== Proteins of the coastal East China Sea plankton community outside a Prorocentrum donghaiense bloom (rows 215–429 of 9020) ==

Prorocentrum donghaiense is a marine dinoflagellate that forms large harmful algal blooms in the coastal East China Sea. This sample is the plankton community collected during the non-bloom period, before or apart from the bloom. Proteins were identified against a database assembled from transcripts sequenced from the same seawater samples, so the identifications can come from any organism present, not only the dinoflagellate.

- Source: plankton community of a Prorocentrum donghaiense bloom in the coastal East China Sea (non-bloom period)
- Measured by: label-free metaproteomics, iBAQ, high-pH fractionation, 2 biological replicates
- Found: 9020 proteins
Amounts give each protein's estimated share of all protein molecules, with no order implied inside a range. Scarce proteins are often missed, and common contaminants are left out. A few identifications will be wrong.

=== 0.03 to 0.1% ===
gene or accession	protein	organism
CL105.Contig6_All	1-258 56 829 PREDICTED: 40S ribosomal protein S2-4-like	Pyrus x
CL11399.Contig2_All	1-258 113 886 chloroplast light harvesting complex protein	Heterocapsa triquetra
CL11552.Contig1_All	1-225 26 700 light harvesting protein	Emiliania huxleyi
CL1167.Contig6_All	1-214 100 741 unnamed protein product	Coffea canephora
CL12543.Contig2_All	1-80 31 270 hypothetical protein SELMODRAFT_228181	Selaginella moellendorffii
CL13330.Contig5_All		
CL13550.Contig1_All	1-204 10 621 predicted protein	Physcomitrella patens
CL14977.Contig3_All	1-141 32 454 predicted protein	Micromonas pusilla
CL15841.Contig3_All	1-174 90 611 cyclophilin-type peptidyl-prolyl cis-trans isomerase	Thalassiosira pseudonana
CL16304.Contig3_All	1-77 1 231 hypothetical protein	Heterocapsa rotundata
CL1681.Contig17_All	1-410 91 1320 plastid protein NAP50	Alexandrium affine
CL17375.Contig2_All	1-459 53 1429 aarF domain-containing protein kinase	Nannochloropsis gaditana
CL17973.Contig7_All	1-162 203 688 peroxiredoxin, bacteria-like protein	Micromonas pusilla
CL1942.Contig12_All	1-256 94 861 flagellar associated protein	Chlamydomonas reinhardtii
CL19559.Contig1_All	1-151 3 455 light-harvesting protein, partial	Symbiodinium sp. C3
CL209.Contig10_All	1-447 3 1343 alpha-tubulin	Gossypium hirsutum
CL20905.Contig2_All	1-164 341 832 hypothetical protein SELMODRAFT_422572	Selaginella moellendorffii
CL2129.Contig9_All	1-632 2 1897 chloroplast transketolase	Heterocapsa triquetra
CL22454.Contig8_All		
CL22628.Contig4_All	1-298 50 943 mitochondrial substrate carrier	Volvox carteri
CL23316.Contig30_All		
CL24517.Contig2_All	1-211 1 633 light-harvesting protein, partial	Symbiodinium sp. C3
CL25117.Contig4_All	1-121 125 487 predicted protein	Thalassiosira pseudonana
CL2637.Contig3_All	1-342 70 1095 hypothetical protein CHLNCDRAFT_48281	Chlorella variabilis
CL285.Contig2_All	1-146 88 525 unknown	Picea sitchensis
CL30052.Contig41_All		Crypthecodinium cohnii
CL30186.Contig2_All	1-490 86 1555 hypothetical protein H310_11789	Aphanomyces invadans
CL31140.Contig1_All	1-175 73 597 protein disulfide-isomerase-like protein EhSep2 precursor	Karlodinium veneficum
CL32980.Contig2_All	1-85 268 522 ribosomal protein S19 (chloroplast)	Auxenochlorella protothecoides
CL33031.Contig7_All		
CL33076.Contig2_All	1-187 178 738 mitochondrial ATP synthase oligomycin sensitivity-conferring protein, partial	Karlodinium veneficum
CL34691.Contig1_All	1-426 61 1338 hypothetical protein AURANDRAFT_18785, partial	Aureococcus anophagefferens
CL34740.Contig2_All	1-112 242 577 PREDICTED: pre-mRNA branch site p14-like protein-like	Oryza brachyantha
CL36123.Contig1_All	1-302 45 950 prohibitin	Karlodinium veneficum
CL37646.Contig1_All	1-217 4 654 light-harvesting Chl a protein 7	Guillardia theta
CL380.Contig12_All	1-772 142 2457 hypothetical protein GUITHDRAFT_160160	Guillardia theta
CL39176.Contig1_All	1-280 7 846 FKBP-type peptidyl-prolyl cis-trans isomerase, putative	Phytophthora infestans
CL39377.Contig2_All	1-252 44 799 ATP synthase delta chain	Prorocentrum minimum
CL39377.Contig6_All	1-252 33 788 ATP synthase delta chain	Prorocentrum minimum
CL400.Contig8_All	1-127 73 453 peridinin-chlorophyll a-binding protein PCP precursor	Lingulodinium polyedrum
CL4073.Contig4_All	1-285 59 913 hypothetical protein THAOC_18896	Thalassiosira oceanica
CL40963.Contig4_All	1-259 145 921 phosphoglycerate mutase	Thalassiosira pseudonana
CL41782.Contig2_All	1-125 3 377 small subunit ribosomal protein S8e, cytoplasmic	Guillardia theta
CL42118.Contig1_All	1-283 144 992 Nucleosome assembly protein (NAP)	Ostreococcus tauri
CL42314.Contig3_All	1-174 1 522 conserved unknown protein	Ectocarpus siliculosus
CL44134.Contig2_All	1-138 72 485 hypothetical protein THAOC_32299	Thalassiosira oceanica
CL4545.Contig13_All	1-344 58 1089 glyceraldehyde-3-phosphate dehydrogenase	Thalassiosira pseudonana
CL47262.Contig3_All		
CL4774.Contig6_All	1-687 264 2324 Heat shock protein 90	Ectocarpus siliculosus
CL49462.Contig2_All	1-325 282 1256 malonyl coa-acyl carrier protein transacylase	Thalassiosira pseudonana
CL4984.Contig3_All	1-117 62 412 translation initiation protein	Chlamydomonas reinhardtii
CL5075.Contig2_All	1-122 91 456 small nuclear ribonucleoprotein sm d1	Nannochloropsis gaditana
CL50831.Contig2_All		
CL51645.Contig1_All	1-170 129 638 peroxiredoxin, bacteria-like protein	Micromonas pusilla
CL5362.Contig2_All	1-156 104 571 hypothetical protein THAOC_26649	Thalassiosira oceanica
CL54451.Contig1_All	1-181 37 579 predicted protein	Thalassiosira pseudonana
CL5503.Contig2_All	Photosystem II CP47 chlorophyll apoprotein	Odontella sinensis
CL55441.Contig1_All_1	CL55441.Contig3_All_1	
CL5548.Contig5_All	1-200 162 761 predicted protein	Thalassiosira pseudonana
CL5936.Contig1_All	1-101 531 833 hypothetical protein H310_15284, partial	Aphanomyces invadans
CL6016.Contig3_All	1-176 121 648 mitochondrial cytochrome c oxidase subunit 2b	Karlodinium veneficum
CL61317.Contig2_All	1-139 161 577 glutaredoxin-related protein	Oxyrrhis marina
CL61408.Contig5_All	1-350 96 1145 creatine kinase	Saprolegnia diclina
CL62553.Contig1_All	1-191 23 595 light-harvesting protein, partial	Symbiodinium sp. C3
CL62776.Contig17_All	1-203 56 664 hypothetical protein THAOC_25270	Thalassiosira oceanica
CL62791.Contig6_All		
CL63104.Contig4_All	1-622 133 1998 predicted protein	Physcomitrella patens
CL6338.Contig1_All		
CL63822.Contig1_All		
CL64163.Contig1_All		
CL64761.Contig2_All	1-96 192 479 histone-like protein	Noctiluca scintillans
CL64767.Contig4_All	1-156 174 641 60S ribosomal protein L6 CgRPL6	Chara globularis
CL64905.Contig1_All		
CL65419.Contig5_All	1-101 86 388 conserved hypothetical protein	Karlodinium veneficum
CL67009.Contig1_All	1-418 88 1341 hypothetical protein GUITHDRAFT_91943	Guillardia theta
CL67164.Contig2_All	1-528 658 2241 light-harvesting protein, partial	Symbiodinium sp. C3
CL67191.Contig3_All		
CL6774.Contig1_All	1-88 234 497 hypothetical protein Gasu_09510	Galdieria sulphuraria
CL68270.Contig1_All	1-220 64 723 hypothetical protein PHYSODRAFT_285573	Phytophthora sojae
CL68589.Contig2_All	1-126 2 379 polyadenlyte binding protein	Thalassiosira pseudonana
CL68786.Contig7_All	1-335 92 1096 PREDICTED: GDP-mannose 4,6-dehydratase-like, partial	Cucumis sativus
CL68819.Contig3_All	1-335 278 1282 dTDP-glucose 4,6-dehydratase	Emiliania huxleyi
CL68841.Contig1_All	1-343 2 1030 methionine S-adenosyl transferase	Asterionella glacialis
CL68843.Contig3_All	1-407 307 1527 elongation factor Tu	Pyropia yezoensis
CL68962.Contig14_All	1-376 73 1200 actin	Karlodinium veneficum
CL68963.Contig2_All	1-104 114 425 H+-or Na+-translocating f-type, v-type and A-type ATPase superfamily	Micromonas pusilla
CL7705.Contig4_All	1-174 100 621 ADP-ribosylation factor-like protein 3	Oxyrrhis marina
CL7926.Contig1_All	1-158 36 509 unnamed protein product	Albugo candida
CL9054.Contig3_All	1-106 1 318 putative plastid light harvesting protein isoform 44, partial	Aureococcus anophagefferens
CL9054.Contig4_All	1-245 9 743 putative plastid light harvesting protein isoform 44, partial	Aureococcus anophagefferens
CL95.Contig17_All	1-515 148 1692 isocitrate lyase	Phytophthora parasitica
CL9872.Contig6_All	1-631 171 2063 predicted protein	Ostreococcus lucimarinus
PRXIIE	1-146 387 824 Peroxiredoxin-2E, chloroplastic	Arabidopsis thaliana
PSAE2	1-92 142 417 Photosystem I reaction center subunit IV B, chloroplastic	Arabidopsis thaliana
Unigene100941_All	1-189 239 805 peptidyl-prolyl cis-trans isomerase	Bathycoccus prasinos
Unigene102074_All	1-269 86 892 hypothetical protein EMIHUDRAFT_356503	Emiliania huxleyi
Unigene102354_All	1-195 1 585 predicted protein	Thalassiosira pseudonana
Unigene102574_All	1-117 175 525 hypothetical protein GUITHDRAFT_83763	Guillardia theta
Unigene102630_All	1-148 112 555 PREDICTED: 60S ribosomal protein L23A-like	Setaria italica
Unigene106899_All	1-164 44 535 peroxiredoxin, bacteria-like protein	Micromonas pusilla
Unigene107202_All	1-230 87 776 hypothetical protein AURANDRAFT_38757	Aureococcus anophagefferens
Unigene107366_All	1-150 56 505 hypothetical protein EMIHUDRAFT_443893	Emiliania huxleyi
Unigene121922_All	1-106 118 435 histone-like protein	Lingulodinium polyedrum
Unigene122145_All	1-146 53 490 mitochondrial ATP synthase F1 delta subunit	Karlodinium veneficum
Unigene122423_All	1-123 92 460 hypothetical protein H257_04114	Aphanomyces astaci
Unigene122728_All	1-47 2 142 eukaryotic initiation factor 4E, partial	Prorocentrum minimum
Unigene127782_All	1-108 106 429 hypothetical protein EMIHUDRAFT_417816	Emiliania huxleyi
Unigene133217_All	1-433 249 1547 peptidase beta subunit	Zea mays
Unigene133731_All		
Unigene137527_All	1-204 98 709 hypothetical protein SELMODRAFT_270900	Selaginella moellendorffii
Unigene140644_All	1-79 97 333 unknown	Karlodinium veneficum
Unigene141043_All	1-490 61 1530 ribulose 1,5-bisphosphate carboxylase/oxygenase large subunit (chloroplast)	Chaetoceros simplex
Unigene141640_All	1-78 129 362 mitochondrial Tim10/DDP family zinc finger-like protein 2	Karlodinium veneficum
Unigene143501_All	1-156 212 679 TKL protein kinase	Saprolegnia parasitica
Unigene145526_All	1-177 36 566 small subunit ribosomal protein S9e, cytoplasmic	Guillardia theta
Unigene145575_All	1-143 65 493 predicted protein	Physcomitrella patens
Unigene152620_All	1-130 19 408 PREDICTED: 40S ribosomal protein S15a-1	Nelumbo nucifera
Unigene153102_All		
Unigene155729_All	1-127 12 392 predicted protein	Micromonas sp. RCC299
Unigene156831_All		
Unigene157386_All	1-123 153 521 predicted protein	Thalassiosira pseudonana
Unigene159063_All	1-229 494 1180 rps2 gene product (chloroplast)	Ulnaria acus
Unigene161239_All	1-72 3 218 hypothetical protein THAOC_04468	Thalassiosira oceanica
Unigene162584_All	1-297 118 1008 succinyl-CoA ligase subunit alpha	Saprolegnia parasitica
Unigene162801_All	1-148 164 607 tetrapyrrole-binding protein	Chlamydomonas reinhardtii
Unigene168410_All	1-131 2 394 histone H2A (ISS)	Ectocarpus siliculosus
Unigene168756_All		
Unigene17030_All	1-152 63 518 cyclophilin	Cyanidioschyzon merolae
Unigene1703_All	1-119 235 591 chloroplast photosystem II 12 kDa extrinsic protein	Heterocapsa triquetra
Unigene173865_All	1-294 91 972 succinate-coa ligase alpha chain, succinyl-CoA synthetase mitochondrial precursor	Volvox carteri
Unigene175131_All	1-255 3 767 60S ribosomal protein L7a-2	Phytophthora infestans
Unigene175546_All	1-308 297 1220 minus strand calreticulin	Pfiesteria piscicida
Unigene175835_All	1-257 95 865 triose-phosphate isomerase	Emiliania huxleyi
Unigene175975_All	1-65 222 416 ribosomal protein L36e	Oxyrrhis marina
Unigene177078_All	1-316 125 1072 60S acidic ribosomal protein P0	Phytophthora infestans
Unigene17754_All		
Unigene180834_All	1-69 104 310 60S ribosomal protein L38	Phytophthora parasitica
Unigene181907_All	1-228 189 872 hypothetical protein THAOC_04672	Thalassiosira oceanica
Unigene182237_All	1-214 124 765 hypothetical protein Naga_100029g26	Nannochloropsis gaditana
Unigene182908_All	1-111 60 392 ribosomal protein rpl30	Ectocarpus siliculosus
Unigene185281_All	1-235 83 787 40S ribosomal protein S6	Karlodinium veneficum
Unigene187013_All	1-350 129 1178 putative arginine kinase	Emiliania huxleyi
Unigene18810_All		
Unigene18842_All		
Unigene193359_All	1-316 4 951 hypothetical protein SELMODRAFT_154687	Selaginella moellendorffii
Unigene20455_All	1-355 291 1355 cystathionine beta-synthase	Phytophthora infestans
Unigene20705_All	1-396 61 1248 PREDICTED: proliferation-associated protein 2G4	Eucalyptus grandis
Unigene21425_All		
Unigene231812_All		
Unigene23237_All	1-473 63 1481 ATP synthase CF1 subunit alpha	Heterocapsa triquetra
Unigene254_All	1-470 107 1516 S-adenosyl-L-homocysteine hydrolase	Emiliania huxleyi
Unigene25570_All	1-148 103 546 unknown	Noctiluca scintillans
Unigene25911_All	1-277 19 849 hypothetical protein PHYSODRAFT_548003	Phytophthora sojae
Unigene27823_All	1-40 2 121 S-adenosylmethionine synthetase	Alexandrium minutum
Unigene282112_All	1-126 14 391 cytochrome c550 (chloroplast)	Chrysochromulina sp. CCMP291
Unigene289584_All	1-409 16 1242 hypothetical protein COCSUDRAFT_67071	Coccomyxa subellipsoidea
Unigene29185_All	1-129 22 408 minus strand ribosomal protein L32, component of cytosolic 80S ribosome and 60S large subunit	Chlamydomonas reinhardtii
Unigene32707_All	1-99 42 338 similar to cytochrome c	Chlamydomonas reinhar
Unigene3934_All	1-67 1 201 hypothetical protein AURANDRAFT_7494, partial	Aureococcus anophagefferens
Unigene39708_All	1-414 99 1340 phosphoglycerate kinase	Heterocapsa triquetra
Unigene407205_All	1-108 2 325 ribosomal protein L32	Karlodinium veneficum
Unigene407880_All		
Unigene407921_All		
Unigene408910_All	1-102 3 308 heat shock protein 70	Galdieria sulphuraria
Unigene416_All	1-322 41 1006 Contains similarity to pigpen protein from Mus musculus gb	
Unigene420990_All	1-232 2 697 hypothetical protein THAOC_10857	Thalassiosira oceanica
Unigene445163_All		
Unigene46454_All	1-142 98 523 predicted protein	Thalassiosira pseudonana
Unigene481370_All	1-92 18 293 pterin-4-alpha-carbinolamine dehydratase	Ectocarpus siliculosus
Unigene484247_All	1-109 3 329 ribosomal protein S23e	Oxyrrhis marina
Unigene485564_All	1-151 10 462 hypothetical protein GUITHDRAFT_93413, partial	Guillardia theta
Unigene48_All	1-368 149 1252 light-harvesting protein, partial	Symbiodinium sp. C3
Unigene501173_All		
Unigene50867_All	1-199 18 614 hypothetical protein THAOC_08587	Thalassiosira oceanica
Unigene511720_All	1-73 20 238 photosystem I subunit II (chloroplast)	Cerataulina daemon
Unigene51812_All	1-294 66 947 predicted protein	Hordeum vulgare
Unigene58_All	1-641 1 1923 light-harvesting polyprotein precursor	Amphidinium carterae
Unigene59335_All	1-106 122 439 basic chromosomal protein HCC3	Crypthecodinium cohnii
Unigene59337_All	1-106 96 413 basic chromosomal protein HCC3	Crypthecodinium cohnii
Unigene59500_All	1-192 77 652 ribosomal protein S7	Karlodinium veneficum
Unigene60660_All	1-175 18 542 chloroplast cytochrome c6	Heterocapsa triquetra
Unigene60666_All	1-42 1 126 unknown	Heterocapsa triquetra
Unigene60910_All	1-123 398 766 proteasome subunit beta type 1	Prorocentrum minimum
Unigene6097_All	1-142 337 762 hypothetical protein GUITHDRAFT_153652	Guillardia theta
Unigene62256_All	1-172 84 599 hypothetical protein EMIHUDRAFT_433781	Emiliania huxleyi
Unigene62593_All	1-234 13 714 14-3-3 protein	Heterocapsa rotundata
Unigene6452_All	1-268 69 872 hypothetical protein THAOC_01111	Thalassiosira oceanica
Unigene64597_All	1-117 85 435 predicted protein	Micromonas sp. RCC299
Unigene68300_All	1-361 54 1136 chloroplast soluble peridinin-chlorophyll a-binding protein precursor	Symbiodinium sp. clade B isolate HIAp
Unigene69653_All	1-133 65 463 hypothetical protein EMIHUDRAFT_444990	Emiliania huxleyi
Unigene699275_All		
Unigene701925_All	1-106 65 382 predicted protein	Phaeodactylum tricornutum
Unigene75622_All	1-110 34 363 Deflagellation inducible protein,13 kDa	Ectocarpus siliculosus
Unigene76056_All	1-104 14 325 hypothetical protein H632_c94p4	Helicosporidium sp. ATCC 50920
Unigene78664_All	1-350 6 1055 peridin-chlorophyll a protein precursor	Amphidinium carterae
Unigene79056_All	1-342 268 1293 hypothetical protein EMIHUDRAFT_433474	Emiliania huxleyi
Unigene80015_All	1-619 96 1952 V-type proton ATPase catalytic subunit A isoform 1	Auxenochlorella protothecoides
Unigene80602_All	1-165 137 631 chloroplast light harvesting complex protein	Heterocapsa triquetra
Unigene81578_All	1-173 96 614 ADP-ribosylation factor-like protein 3	Oxyrrhis marina
Unigene82875_All	1-123 182 550 predicted protein	Phaeodactylum tricornutum
Unigene83036_All		
Unigene86837_All		
Unigene89235_All	1-139 55 471 PREDICTED: 40S ribosomal protein S15	Solanum lycopersicum
Unigene910_All	1-296 87 974 light-harvesting protein, partial	Symbiodinium sp. C3
Unigene94522_All	1-511 88 1620 F-type H+-transporting ATPase subunit alpha	Galdieria sulphuraria
Unigene9541_All	1-350 161 1210 chloroplast O-acetyl-serine lyase	Karlodinium veneficum
Unigene95977_All	1-142 74 499 PREDICTED: 40S ribosomal protein S15	Brachypodium distachyon
Unigene96390_All	1-291 42 914 hypothetical protein THAOC_06346	Thalassiosira oceanica
Unigene96_All	1-516 3 1550 light-harvesting polyprotein precursor	Amphidinium carterae
Unigene98050_All		Symbiodinium microadriaticum
Unigene98462_All		
Unigene98710_All	1-340 63 1082 hypothetical protein GUITHDRAFT_154188	Guillardia theta
Unigene98826_All	1-432 13 1308 predicted protein	Phaeodactylum tricornutum
Unigene99769_All	1-368 94 1197 peptidyl-prolyl cis-trans isomerase	Nannochloropsis gaditana
Unigene99912_All	1-124 3 374 unknown	Noctiluca scintillans